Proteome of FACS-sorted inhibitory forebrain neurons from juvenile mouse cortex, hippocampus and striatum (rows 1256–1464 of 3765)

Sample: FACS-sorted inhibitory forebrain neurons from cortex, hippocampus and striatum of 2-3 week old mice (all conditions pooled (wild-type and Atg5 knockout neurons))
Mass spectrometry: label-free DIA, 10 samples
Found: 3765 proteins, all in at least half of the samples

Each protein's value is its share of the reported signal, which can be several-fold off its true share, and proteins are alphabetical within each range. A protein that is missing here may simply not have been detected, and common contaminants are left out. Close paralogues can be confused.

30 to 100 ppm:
gene_name,protein_name
Acaca,Acetyl-CoA carboxylase 1
Acadvl,"Very long-chain specific acyl-CoA dehydrogenase, mitochondrial"
Acsf2,"Medium-chain acyl-CoA ligase ACSF2, mitochondrial"
Acta2/Actc1,"Actin, aortic smooth muscle"
Afdn,Afadin
Agk,"Acylglycerol kinase, mitochondrial"
Agpat3,1-acyl-sn-glycerol-3-phosphate acyltransferase gamma
Agpat4,1-acyl-sn-glycerol-3-phosphate acyltransferase delta
Aifm1,"Apoptosis-inducing factor 1, mitochondrial"
Alg2,"Alpha-1,3/1,6-mannosyltransferase ALG2"
Ap1g1,AP-1 complex subunit gamma-1
Ap3b2,AP-3 complex subunit beta-2
Ap3d1,AP-3 complex subunit delta-1
Apoo,MICOS complex subunit Mic26
Apool,MICOS complex subunit Mic27
Aqr,RNA helicase aquarius
Arhgef6/Arhgef7,Rho guanine nucleotide exchange factor 6
Arx,Homeobox protein ARX
Atad1,Outer mitochondrial transmembrane helix translocase
Atl1,Atlastin-1
Atp13a1,Endoplasmic reticulum transmembrane helix translocase
Atp2b1,Plasma membrane calcium-transporting ATPase 1
Atp6v0a1,V-type proton ATPase 116 kDa subunit a 1
Atp6v1c1,V-type proton ATPase subunit C 1
Bcl11a,BCL11 transcription factor A
Blvrb,Flavin reductase (NADPH)
Bzw2,eIF5-mimic protein 1
Cad,Multifunctional protein CAD
Cadps,Calcium-dependent secretion activator 1
Camkv,CaM kinase-like vesicle-associated protein
Capn2,Calpain-2 catalytic subunit
Capns1,Calpain small subunit 1
Cd68,Macrosialin
Cdkn1b,Cyclin-dependent kinase inhibitor 1B
Cdkn2aip,CDKN2A-interacting protein
Celf2,CUGBP Elav-like family member 2
Cfl2,Cofilin-2
Chd2,Chromodomain-helicase-DNA-binding protein 2
Chmp7,Charged multivesicular body protein 7
Ckap5,Cytoskeleton-associated protein 5
Ckmt1,"Creatine kinase U-type, mitochondrial"
Cnot1,CCR4-NOT transcription complex subunit 1
Cnot10,CCR4-NOT transcription complex subunit 10
Cnpy3,Protein canopy homolog 3
Cog6,Conserved oligomeric Golgi complex subunit 6
Cpsf2,Cleavage and polyadenylation specificity factor subunit 2
Csnk1e,Casein kinase I isoform epsilon
Csnk2a2,Casein kinase II subunit alpha'
Csnk2b,Casein kinase II subunit beta
Cstf1,Cleavage stimulation factor subunit 1
Cstf2,Cleavage stimulation factor subunit 2
Cstf3,Cleavage stimulation factor subunit 3
Ctss,Cathepsin S
Cul1,Cullin-1
Cul5,Cullin-5
Cwc15,Spliceosome-associated protein CWC15 homolog
Cyfip1,Cytoplasmic FMR1-interacting protein 1
Dbt,"Lipoamide acyltransferase component of branched-chain alpha-keto acid dehydrogenase complex, mitochondrial"
Dctn3,Dynactin subunit 3
Dctn4,Dynactin subunit 4
Dlgap4,Disks large-associated protein 4
Dmap1,DNA methyltransferase 1-associated protein 1
Dnm3,Dynamin-3
Dock2,Dedicator of cytokinesis protein 2
Dpm1,Dolichol-phosphate mannosyltransferase subunit 1
Drap1,Dr1-associated corepressor
Drg1,Developmentally-regulated GTP-binding protein 1
Drg2,Developmentally-regulated GTP-binding protein 2
Echs1,"Enoyl-CoA hydratase, mitochondrial"
Efl1,Elongation factor-like GTPase 1
Epb41l1,Band 4.1-like protein 1
Farp1,"FERM, ARHGEF and pleckstrin domain-containing protein 1"
Fundc2,FUN14 domain-containing protein 2
Gatad2b,Transcriptional repressor p66-beta
Gatd3,"Glutamine amidotransferase-like class 1 domain-containing protein 3, mitochondrial"
Gclm,Glutamate--cysteine ligase regulatory subunit
Gda,Guanine deaminase
Gdap1l1,Ganglioside-induced differentiation-associated protein 1-like 1
Gfap,Glial fibrillary acidic protein
Git2,ARF GTPase-activating protein GIT2
Gnl1,Guanine nucleotide-binding protein-like 1
Golga2,Golgin subfamily A member 2
Gpd2,"Glycerol-3-phosphate dehydrogenase, mitochondrial"
Gpm6b,Neuronal membrane glycoprotein M6-b
Gpx1,Glutathione peroxidase 1
Gsk3b,Glycogen synthase kinase-3 beta
Gsta4,Glutathione S-transferase A4
Gtf3c4,General transcription factor 3C polypeptide 4
Hexa,Beta-hexosaminidase subunit alpha
Hmgcl,"Hydroxymethylglutaryl-CoA lyase, mitochondrial"
Hnrnpll,Heterogeneous nuclear ribonucleoprotein L-like
Huwe1,E3 ubiquitin-protein ligase HUWE1
Impdh2,Inosine-5'-monophosphate dehydrogenase 2
IntS13,Integrator complex subunit 13
Isoc1,Isochorismatase domain-containing protein 1
Ist1,IST1 homolog
Iws1,Protein IWS1 homolog
Jpt2,Jupiter microtubule associated homolog 2
Lancl2,LanC-like protein 2
Lars1,"Leucine--tRNA ligase, cytoplasmic"
Lsm14b,Protein LSM14 homolog B
Lzic,Protein LZIC
Magt1,Dolichyl-diphosphooligosaccharide--protein glycosyltransferase subunit MAGT1
Maoa,Amine oxidase [flavin-containing] A
Mmut,"Methylmalonyl-CoA mutase, mitochondrial"
Mogs,Mannosyl-oligosaccharide glucosidase
Msh6,DNA mismatch repair protein Msh6
Mtcl3,Microtubule cross-linking factor 3
Myo18a,Unconventional myosin-XVIIIa
Nagk,N-acetyl-D-glucosamine kinase
Ndufa2,NADH dehydrogenase [ubiquinone] 1 alpha subcomplex subunit 2
Ndufb4,NADH dehydrogenase [ubiquinone] 1 beta subcomplex subunit 4
Ndufb5,"NADH dehydrogenase [ubiquinone] 1 beta subcomplex subunit 5, mitochondrial"
Nelfb,Negative elongation factor B
Nipsnap3b,Protein NipSnap homolog 3B
Nup133,Nuclear pore complex protein Nup133
Nup35,Nucleoporin NUP35
Nup62,Nuclear pore glycoprotein p62
Nup88,Nuclear pore complex protein Nup88
Oat,"Ornithine aminotransferase, mitochondrial"
Ociad1,OCIA domain-containing protein 1
Ostf1,Osteoclast-stimulating factor 1
Pacsin1,Protein kinase C and casein kinase substrate in neurons protein 1
Paf1,RNA polymerase II-associated factor 1 homolog
Paip1,Polyadenylate-binding protein-interacting protein 1
Papss1,Bifunctional 3'-phosphoadenosine 5'-phosphosulfate synthase 1
Pbdc1,Protein PBDC1
Pbk,Lymphokine-activated killer T-cell-originated protein kinase
Pbx1,Pre-B-cell leukemia transcription factor 1
Pcna,Proliferating cell nuclear antigen
Pcnp,PEST proteolytic signal-containing nuclear protein
Pcyox1l,Prenylcysteine oxidase 1-like
Pcyt1a,Choline-phosphate cytidylyltransferase A
Pgm1,Phosphoglucomutase-1
Phf2,Lysine-specific demethylase PHF2
Pitpna,Phosphatidylinositol transfer protein alpha isoform
Plcb1,"1-phosphatidylinositol 4,5-bisphosphate phosphodiesterase beta-1"
Plxnb2,Plexin-B2
Pogz,Pogo transposable element with ZNF domain
Polr2b,DNA-directed RNA polymerase II subunit RPB2
Ppil1,Peptidyl-prolyl cis-trans isomerase-like 1
Ppp1r9b,Neurabin-2
Prpf4,U4/U6 small nuclear ribonucleoprotein Prp4
Prrc2a,Protein PRRC2A
Prxl2a,Peroxiredoxin-like 2A
Psmd12,26S proteasome non-ATPase regulatory subunit 12
Psmd9,26S proteasome non-ATPase regulatory subunit 9
Rab10,Ras-related protein Rab-10
Rab5a,Ras-related protein Rab-5A
Rad21,Double-strand-break repair protein rad21 homolog
Rbm15,RNA-binding protein 15
Rcn1,Reticulocalbin-1
Rfc5,Replication factor C subunit 5
Rnf214,RING finger protein 214
Rpa1,Replication protein A 70 kDa DNA-binding subunit
Rpl10,Large ribosomal subunit protein uL16
Rpl18a,Large ribosomal subunit protein eL20
Rprd1b,Regulation of nuclear pre-mRNA domain-containing protein 1B
Rrp9,U3 small nucleolar RNA-interacting protein 2
S100a13,Protein S100-A13
Sec13,Protein SEC13 homolog
Shmt2,"Serine hydroxymethyltransferase, mitochondrial"
Sin3a,Paired amphipathic helix protein Sin3a
Sirt2,NAD-dependent protein deacetylase sirtuin-2
Slc35b2,Adenosine 3'-phospho 5'-phosphosulfate transporter 1
Smarca2,SWI/SNF-related matrix-associated actin-dependent regulator of chromatin subfamily A member 2
Smarce1,SWI/SNF-related matrix-associated actin-dependent regulator of chromatin subfamily E member 1
Smchd1,Structural maintenance of chromosomes flexible hinge domain-containing protein 1
Smu1,WD40 repeat-containing protein SMU1
Snca,Alpha-synuclein
Snrnp27,U4/U6.U5 small nuclear ribonucleoprotein 27 kDa protein
Snx18,Sorting nexin-18
Snx5,Sorting nexin-5
Snx6,Sorting nexin-6
Srbd1,S1 RNA-binding domain-containing protein 1
Srgap2,SLIT-ROBO Rho GTPase-activating protein 2
Srp54,Signal recognition particle subunit SRP54
Srrm1,Serine/arginine repetitive matrix protein 1
Stag2,Cohesin subunit SA-2
Strn4,Striatin-4
Sugt1,Protein SGT1 homolog
Syne2,Nesprin-2
Synj1,Synaptojanin-1
Syt1,Synaptotagmin-1
Timm50,Mitochondrial import inner membrane translocase subunit TIM50
Tle3,Transducin-like enhancer protein 3
Tmco1,Calcium load-activated calcium channel
Tnfaip8l2,Tumor necrosis factor alpha-induced protein 8-like protein 2
Tnpo1,Transportin-1
Tomm34,Mitochondrial import receptor subunit TOM34
Tpd52,Tumor protein D52
Tpd52l2,Tumor protein D54
Trappc3,Trafficking protein particle complex subunit 3
Trim3,Tripartite motif-containing protein 3
Trnt1,"CCA tRNA nucleotidyltransferase 1, mitochondrial"
Tsnax,Translin-associated protein X
Ublcp1,Ubiquitin-like domain-containing CTD phosphatase 1
Usp9x,Ubiquitin carboxyl-terminal hydrolase 9X
Vps25,Vacuolar protein-sorting-associated protein 25
Vps26b,Vacuolar protein sorting-associated protein 26B
Vsnl1,Visinin-like protein 1
Wdr12,Ribosome biogenesis protein WDR12
Wiz,Protein Wiz
Xpnpep1,Xaa-Pro aminopeptidase 1
Xpo5,Exportin-5
Zc3h14,Zinc finger CCCH domain-containing protein 14
Zc3h18,Zinc finger CCCH domain-containing protein 18
Zeb2,Zinc finger E-box-binding homeobox 2
Zranb2,Zinc finger Ran-binding domain-containing protein 2